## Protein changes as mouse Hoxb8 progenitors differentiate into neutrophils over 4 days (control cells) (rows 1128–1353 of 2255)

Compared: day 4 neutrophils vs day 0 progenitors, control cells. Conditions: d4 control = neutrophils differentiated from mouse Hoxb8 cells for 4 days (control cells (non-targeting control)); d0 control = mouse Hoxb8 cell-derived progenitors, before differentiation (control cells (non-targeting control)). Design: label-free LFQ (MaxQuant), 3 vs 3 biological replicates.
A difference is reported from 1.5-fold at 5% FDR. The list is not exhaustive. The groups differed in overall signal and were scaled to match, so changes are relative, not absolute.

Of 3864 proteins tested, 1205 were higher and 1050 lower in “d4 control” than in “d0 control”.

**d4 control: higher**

| Symbol | Name | Factor | Consistent replicates |
| --- | --- | --- | --- |
| Scyl2 | SCY1-like protein 2 | 2.8× | 3/3 |
| Pigk | GPI-anchor transamidase | 2.8× | 3/3 |
| Myo5a | Unconventional myosin-Va | 2.8× | 3/3 |
| Mtmr3 | Phosphatidylinositol-3,5-bisphosphate 3-phosphatase MTMR3 | 2.8× | 3/3 |
| Slc25a11 | Mitochondrial 2-oxoglutarate/malate carrier protein | 2.8× | 3/3 |
| Gpd1l | Glycerol-3-phosphate dehydrogenase 1-like protein | 2.8× | 3/3 |
| Tmed2 | Transmembrane emp24 domain-containing protein 2 | 2.8× | 3/3 |
| Tmem43 | Transmembrane protein 43 | 2.8× | 3/3 |
| Arpc5 | Actin-related protein 2/3 complex subunit 5 | 2.8× | 3/3 |
| Mgat1 | Alpha-1,3-mannosyl-glycoprotein 2-beta-N-acetylglucosaminyltransferase | 2.8× | 3/3 |
| Ap2a2 | AP-2 complex subunit alpha-2 | 2.8× | 3/3 |
| Pacs1 | Phosphofurin acidic cluster sorting protein 1 | 2.8× | 3/3 |
| Pdcd10 | Programmed cell death protein 10 | 2.8× | 3/3 |
| Hmgn2 | Non-histone chromosomal protein HMG-17 | 2.8× | 2/2 |
| Slc25a12 | Electrogenic aspartate/glutamate antiporter SLC25A12, mitochondrial | 2.8× | 3/3 |
| Akt2 | RAC-beta serine/threonine-protein kinase | 2.8× | 3/3 |
| Aacs | Acetoacetyl-CoA synthetase | 2.8× | 3/3 |
| Rab35 | Ras-related protein Rab-35 | 2.8× | 3/3 |
| Vcl | Vinculin | 2.8× | 3/3 |
| Abracl | Costars family protein ABRACL | 2.8× | 3/3 |
| Dok2 | Docking protein 2 | 2.8× | 3/3 |
| Stat5b | Signal transducer and activator of transcription 5B | 2.8× | 3/3 |
| Rnh1 | Ribonuclease inhibitor | 2.8× | 3/3 |
| Fxyd5 | FXYD domain-containing ion transport regulator 5 | 2.8× | 3/3 |
| Tmed3 | Transmembrane emp24 domain-containing protein 3 | 2.8× | 3/3 |
| Ubxn6 | UBX domain-containing protein 6 | 2.8× | 3/3 |
| Arfgef2 | Brefeldin A-inhibited guanine nucleotide-exchange protein 2 | 2.8× | 3/3 |
| Gyg1 | Glycogenin-1 | 2.7× | 3/3 |
| Dnm2 | Dynamin-2 | 2.7× | 3/3 |
| Ptbp3 | Polypyrimidine tract-binding protein 3 | 2.7× | 3/3 |
| Ccm2 | Cerebral cavernous malformations protein 2 homolog | 2.7× | 3/3 |
| Actr3 | Actin-related protein 3 | 2.7× | 3/3 |
| Taldo1 | Transaldolase | 2.7× | 3/3 |
| H2ax | Histone H2AX | 2.7× | 2/2 |
| Vim | Vimentin | 2.7× | 3/3 |
| Map2k4 | Dual specificity mitogen-activated protein kinase kinase 4 | 2.7× | 3/3 |
| Nagk | N-acetyl-D-glucosamine kinase | 2.7× | 3/3 |
| Atp2a3 | Sarcoplasmic/endoplasmic reticulum calcium ATPase 3 | 2.7× | 3/3 |
| Grk2 | Beta-adrenergic receptor kinase 1 | 2.7× | 3/3 |
| Lrrfip1 | Leucine-rich repeat flightless-interacting protein 1 | 2.7× | 3/3 |
| Prkag1 | 5'-AMP-activated protein kinase subunit gamma-1 | 2.7× | 3/3 |
| Esd | S-formylglutathione hydrolase | 2.7× | 3/3 |
| Arpc3 | Actin-related protein 2/3 complex subunit 3 | 2.7× | 3/3 |
| Actr2 | Actin-related protein 2 | 2.7× | 3/3 |
| Lpcat2 | Lysophosphatidylcholine acyltransferase 2 | 2.7× | 3/3 |
| Napg | Gamma-soluble NSF attachment protein | 2.7× | 3/3 |
| Numb | Protein numb homolog | 2.7× | 3/3 |
| Abcd2 | ATP-binding cassette sub-family D member 2 | 2.7× | 3/3 |
| Stk4 | Serine/threonine-protein kinase 4 | 2.7× | 3/3 |
| Hook3 | Protein Hook homolog 3 | 2.7× | 3/3 |
| Pip4k2c | Phosphatidylinositol 5-phosphate 4-kinase type-2 gamma | 2.7× | 3/3 |
| Lpcat4 | Lysophospholipid acyltransferase LPCAT4 | 2.6× | 3/3 |
| Tapbpl | Tapasin-related protein | 2.6× | 3/3 |
| Rab43 | Ras-related protein Rab-43 | 2.6× | 3/3 |
| Arl8b | ADP-ribosylation factor-like protein 8B | 2.6× | 3/3 |
| Ppp1r12a | Protein phosphatase 1 regulatory subunit 12A | 2.6× | 3/3 |
| Sh3kbp1 | SH3 domain-containing kinase-binding protein 1 | 2.6× | 3/3 |
| Rab1b | Ras-related protein Rab-1B | 2.6× | 3/3 |
| Esyt1 | Extended synaptotagmin-1 | 2.6× | 3/3 |
| Lyst | Lysosomal-trafficking regulator | 2.6× | 3/3 |
| Npepps | Puromycin-sensitive aminopeptidase | 2.6× | 3/3 |
| Slmap | Sarcolemmal membrane-associated protein | 2.6× | 3/3 |
| Rab22a | Ras-related protein Rab-22A | 2.6× | 3/3 |
| Cyrib | CYFIP-related Rac1 interactor B | 2.6× | 3/3 |
| Dennd4a | DENN domain containing 4A | 2.6× | 3/3 |
| Ncstn | Nicastrin | 2.6× | 3/3 |
| Sh3bgrl3 | SH3 domain-binding glutamic acid-rich-like protein 3 | 2.6× | 3/3 |
| Rab1a | Ras-related protein Rab-1A | 2.6× | 3/3 |
| Lcmt1 | Leucine carboxyl methyltransferase 1 | 2.6× | 3/3 |
| Osbpl7 | Oxysterol-binding protein | 2.6× | 3/3 |
| Ppm1h | Protein phosphatase 1H | 2.6× | 3/3 |
| Tmod3 | Tropomodulin-3 | 2.6× | 3/3 |
| Acss2 | Acetyl-coenzyme A synthetase, cytoplasmic | 2.6× | 3/3 |
| Ogfrl1 | Opioid growth factor receptor-like protein 1 | 2.6× | 3/3 |
| Sort1 | Sortilin | 2.6× | 3/3 |
| Cyb5r1 | NADH-cytochrome b5 reductase 1 | 2.6× | 3/3 |
| Prkar2a | cAMP-dependent protein kinase type II-alpha regulatory subunit | 2.6× | 3/3 |
| Arpc1b | Actin-related protein 2/3 complex subunit 1B | 2.6× | 3/3 |
| Rpn2 | Dolichyl-diphosphooligosaccharide--protein glycosyltransferase subunit 2 | 2.6× | 3/3 |
| Rcsd1 | CapZ-interacting protein | 2.6× | 3/3 |
| Exoc4 | Exocyst complex component 4 | 2.6× | 3/3 |
| Anxa6 | Annexin | 2.6× | 3/3 |
| Abr | Active breakpoint cluster region-related protein | 2.5× | 3/3 |
| Arhgef6 | Rho guanine nucleotide exchange factor 6 | 2.5× | 3/3 |
| Sypl1 | Synaptophysin-like protein 1 | 2.5× | 3/3 |
| Mpc2 | Mitochondrial pyruvate carrier 2 | 2.5× | 3/3 |
| Gstm1 | Glutathione S-transferase Mu 1 | 2.5× | 3/3 |
| Aldh4a1 | Delta-1-pyrroline-5-carboxylate dehydrogenase, mitochondrial | 2.5× | 3/3 |
| Hsd17b7 | 3-keto-steroid reductase/17-beta-hydroxysteroid dehydrogenase 7 | 2.5× | 3/3 |
| Bnip3l | BCL2/adenovirus E1B 19 kDa protein-interacting protein 3-like | 2.5× | 2/2 |
| Braf | Serine/threonine-protein kinase B-raf | 2.5× | 3/3 |
| Acap2 | Arf-GAP with coiled-coil, ANK repeat and PH domain-containing protein 2 | 2.5× | 3/3 |
| Gnaq | Guanine nucleotide-binding protein G(q) subunit alpha | 2.5× | 3/3 |
| Prkaa1 | 5'-AMP-activated protein kinase catalytic subunit alpha-1 | 2.5× | 3/3 |
| Glyr1 | Cytokine-like nuclear factor N-PAC | 2.5× | 3/3 |
| Scp2 | Sterol carrier protein 2 | 2.5× | 3/3 |
| Optn | Optineurin | 2.5× | 3/3 |
| Chd2 | Chromodomain-helicase-DNA-binding protein 2 | 2.5× | 3/3 |
| Rab5a | Ras-related protein Rab-5A | 2.5× | 3/3 |
| Pdzd8 | PDZ domain-containing protein 8 | 2.5× | 3/3 |
| Ankfy1 | Rabankyrin-5 | 2.4× | 3/3 |
| Ndst1 | Bifunctional heparan sulfate N-deacetylase/N-sulfotransferase 1 | 2.4× | 3/3 |
| Hacd2 | Very-long-chain (3R)-3-hydroxyacyl-CoA dehydratase 2 | 2.4× | 2/2 |
| Cmtr1 | Cap-specific mRNA (nucleoside-2'-O-)-methyltransferase 1 | 2.4× | 3/3 |
| Stxbp3 | Syntaxin-binding protein 3 | 2.4× | 3/3 |
| Pak2 | Serine/threonine-protein kinase PAK 2 | 2.4× | 3/3 |
| Scarb1 | Scavenger receptor class B member 1 | 2.4× | 3/3 |
| Fcho2 | F-BAR domain only protein 2 | 2.4× | 3/3 |
| Vps39 | Vam6/Vps39-like protein | 2.4× | 3/3 |
| Rab11b/Rab11a | Ras-related protein Rab-11B | 2.4× | 3/3 |
| H1-3 | Histone H1.3 | 2.4× | 3/3 |
| Tbc1d1 | TBC1 domain family member 1 | 2.4× | 3/3 |
| Cep250 | Centrosome-associated protein CEP250 | 2.4× | 3/3 |

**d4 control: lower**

| Gene | Protein | Factor | Consistent replicates |
| --- | --- | --- | --- |
| Syf2 | Pre-mRNA-splicing factor SYF2 | 2.2× | 2/2 |
| Slc38a1 | Sodium-coupled neutral amino acid symporter 1 | 2.2× | 3/3 |
| Wdr77 | Methylosome protein WDR77 | 2.2× | 3/3 |
| Aars2 | Alanine--tRNA ligase, mitochondrial | 2.2× | 3/3 |
| Rpa1 | Replication protein A 70 kDa DNA-binding subunit | 2.2× | 3/3 |
| Prps1 | Ribose-phosphate pyrophosphokinase 1 | 2.2× | 3/3 |
| Pa2g4 | Proliferation-associated protein 2G4 | 2.2× | 3/3 |
| Cpsf4 | Cleavage and polyadenylation specificity factor subunit 4 | 2.2× | 2/2 |
| Spr | Sepiapterin reductase | 2.2× | 3/3 |
| Rpl34 | Large ribosomal subunit protein eL34 | 2.2× | 3/3 |
| Rpl6 | Large ribosomal subunit protein eL6 | 2.2× | 3/3 |
| Dnmt1 | DNA (cytosine-5)-methyltransferase 1 | 2.2× | 3/3 |
| Gspt1 | Eukaryotic peptide chain release factor GTP-binding subunit ERF3A | 2.1× | 3/3 |
| Sf3b6 | Splicing factor 3B subunit 6 | 2.1× | 3/3 |
| Pfkm | ATP-dependent 6-phosphofructokinase, muscle type | 2.1× | 3/3 |
| Stmn1 | Stathmin | 2.1× | 3/3 |
| Ubl4a | Ubiquitin-like protein 4A | 2.1× | 2/2 |
| Sipa1l1 | Signal-induced proliferation-associated 1-like protein 1 | 2.1× | 3/3 |
| Erh | Enhancer of rudimentary homolog | 2.1× | 3/3 |
| Rpl31 | Large ribosomal subunit protein eL31 | 2.1× | 3/3 |
| Puf60 | Poly(U)-binding-splicing factor PUF60 | 2.1× | 3/3 |
| Rrm1 | Ribonucleoside-diphosphate reductase large subunit | 2.1× | 3/3 |
| Rps9 | Small ribosomal subunit protein uS4 | 2.1× | 3/3 |
| Mrpl13 | Large ribosomal subunit protein uL13m | 2.1× | 3/3 |
| Ndufv2 | NADH dehydrogenase [ubiquinone] flavoprotein 2, mitochondrial | 2.1× | 3/3 |
| Mrpl54 | Large ribosomal subunit protein mL54 | 2.1× | 2/2 |
| Ipo7 | Importin-7 | 2.1× | 3/3 |
| Eif2s1 | Eukaryotic translation initiation factor 2 subunit 1 | 2.1× | 3/3 |
| Lin7c | Protein lin-7 homolog C | 2.1× | 3/3 |
| Cct7 | T-complex protein 1 subunit eta | 2.1× | 3/3 |
| Septin2 | Septin-2 | 2.1× | 3/3 |
| Aco1 | Cytoplasmic aconitate hydratase | 2.1× | 3/3 |
| Qdpr | Dihydropteridine reductase | 2.1× | 3/3 |
| Agk | Acylglycerol kinase, mitochondrial | 2.1× | 3/3 |
| Polr2e | DNA-directed RNA polymerases I, II, and III subunit RPABC1 | 2.1× | 3/3 |
| Scly | Selenocysteine lyase | 2.1× | 3/3 |
| Btf3l4 | Transcription factor BTF3 homolog 4 | 2.1× | 3/3 |
| Rbm5 | RNA-binding protein 5 | 2.1× | 3/3 |
| Umps | Uridine 5'-monophosphate synthase | 2.1× | 3/3 |
| Rnaset2b/Rnaset2a | Ribonuclease T2-B | 2.1× | 3/3 |
| Pold3 | DNA polymerase delta subunit 3 | 2.1× | 3/3 |
| Eif2a | Eukaryotic translation initiation factor 2A | 2.1× | 3/3 |
| Pbdc1 | Protein PBDC1 | 2.1× | 3/3 |
| Sgta | Small glutamine-rich tetratricopeptide repeat-containing protein alpha | 2.1× | 3/3 |
| Rpl30 | Large ribosomal subunit protein eL30 | 2.1× | 3/3 |
| Glo1 | Lactoylglutathione lyase | 2.1× | 3/3 |
| Memo1 | Protein MEMO1 | 2.1× | 3/3 |
| Ndufa12 | NADH dehydrogenase [ubiquinone] 1 alpha subcomplex subunit 12 | 2.1× | 3/3 |
| Hbs1l | HBS1-like protein | 2.1× | 3/3 |
| Ncor1 | Nuclear receptor corepressor 1 | 2.1× | 3/3 |
| Rpsa | Small ribosomal subunit protein uS2 | 2.1× | 3/3 |
| Gar1 | H/ACA ribonucleoprotein complex subunit 1 | 2.1× | 3/3 |
| Itgb1 | Integrin beta-1 | 2.1× | 3/3 |
| Suz12 | Polycomb protein Suz12 | 2.1× | 3/3 |
| Eif4e | Eukaryotic translation initiation factor 4E | 2.1× | 3/3 |
| Cdv3 | Protein CDV3 | 2.1× | 3/3 |
| Dus3l | tRNA-dihydrouridine(47) synthase [NAD(P)(+)]-like | 2.1× | 3/3 |
| Rae1 | mRNA export factor | 2.1× | 3/3 |
| Chordc1 | Cysteine and histidine-rich domain-containing protein 1 | 2.1× | 3/3 |
| Mrpl15 | Large ribosomal subunit protein uL15m | 2.1× | 3/3 |
| Srsf5 | Serine/arginine-rich splicing factor 5 | 2.1× | 3/3 |
| Rpl14 | Large ribosomal subunit protein eL14 | 2.1× | 3/3 |
| Thada | tRNA (32-2'-O)-methyltransferase regulator THADA | 2.1× | 3/3 |
| Mrpl3 | Large ribosomal subunit protein uL3m | 2.1× | 3/3 |
| Cstf2 | Cleavage stimulation factor subunit 2 | 2.1× | 3/3 |
| Mtf2 | Metal-response element-binding transcription factor 2 | 2.1× | 3/3 |
| Ralbp1 | RalA-binding protein 1 | 2.1× | 3/3 |
| Ubfd1 | Ubiquitin domain-containing protein UBFD1 | 2× | 3/3 |
| Mthfd1 | C-1-tetrahydrofolate synthase, cytoplasmic | 2× | 3/3 |
| Cdc5l | Cell division cycle 5-like protein | 2× | 3/3 |
| Xrn2 | 5'-3' exoribonuclease 2 | 2× | 3/3 |
| Eral1 | GTPase Era, mitochondrial | 2× | 2/2 |
| Pold1 | DNA polymerase delta catalytic subunit | 2× | 3/3 |
| Eif3g | Eukaryotic translation initiation factor 3 subunit G | 2× | 3/3 |
| Paics | Bifunctional phosphoribosylaminoimidazole carboxylase/phosphoribosylaminoimidazole succinocarboxamide synthetase | 2× | 3/3 |
| Bzw1 | eIF5-mimic protein 2 | 2× | 3/3 |
| Hmmr | Hyaluronan mediated motility receptor | 2× | 2/2 |
| Rbbp6 | E3 ubiquitin-protein ligase RBBP6 | 2× | 3/3 |
| Bag1 | BAG family molecular chaperone regulator 1 | 2× | 3/3 |
| Ylpm1 | YLP motif-containing protein 1 | 2× | 3/3 |
| Ctu2 | Cytoplasmic tRNA 2-thiolation protein 2 | 2× | 2/2 |
| Bsg | Basigin | 2× | 3/3 |
| Anapc4 | Anaphase-promoting complex subunit 4 | 2× | 3/3 |
| Wbp11 | WW domain-binding protein 11 | 2× | 3/3 |
| Thop1 | Thimet oligopeptidase | 2× | 3/3 |
| Cyp51a1 | Lanosterol 14-alpha demethylase | 2× | 3/3 |
| Rpl7l1 | Large ribosomal subunit protein uL30-like 1 | 2× | 3/3 |
| Cct8 | T-complex protein 1 subunit theta | 2× | 3/3 |
| Pitrm1 | Presequence protease, mitochondrial | 2× | 3/3 |
| Srsf11 | Serine and arginine-rich splicing factor 11 | 2× | 3/3 |
| Dock10 | Dedicator of cytokinesis protein 10 | 2× | 3/3 |
| Eif2s3x/Eif2s3y | Eukaryotic translation initiation factor 2 subunit 3, X-linked | 2× | 3/3 |
| Rplp2 | Large ribosomal subunit protein P2 | 2× | 3/3 |
| Rpl18 | Large ribosomal subunit protein eL18 | 2× | 3/3 |
| Trap1 | Heat shock protein 75 kDa, mitochondrial | 2× | 3/3 |
| Rwdd1 | RWD domain-containing protein 1 | 2× | 2/2 |
| Zc3h15 | Zinc finger CCCH domain-containing protein 15 | 2× | 3/3 |
| Pin4 | Peptidyl-prolyl cis-trans isomerase NIMA-interacting 4 | 2× | 3/3 |
| Osgep | tRNA N6-adenosine threonylcarbamoyltransferase | 2× | 3/3 |
| Kif2c | Kinesin-like protein KIF2C | 2× | 3/3 |
| Mrpl41 | Large ribosomal subunit protein mL41 | 2× | 3/3 |
| Rpl17 | Large ribosomal subunit protein uL22 | 2× | 3/3 |
| Ywhaq | 14-3-3 protein theta | 2× | 3/3 |
| Cip2a | Protein CIP2A | 2× | 3/3 |
| RTRAF | RNA transcription, translation and transport factor protein | 2× | 3/3 |
| Psmb10 | Proteasome subunit beta type-10 | 2× | 3/3 |
| Snw1 | SNW domain-containing protein 1 | 2× | 3/3 |
| Cpsf2 | Cleavage and polyadenylation specificity factor subunit 2 | 2× | 3/3 |
| Kpna3 | Importin subunit alpha-4 | 2× | 3/3 |
| Api5 | Apoptosis inhibitor 5 | 2× | 3/3 |
| Abcf2 | ATP-binding cassette sub-family F member 2 | 2× | 3/3 |
| Ints4 | Integrator complex subunit 4 | 2× | 3/3 |
| Acat2 | Acetyl-CoA acetyltransferase, cytosolic | 2× | 3/3 |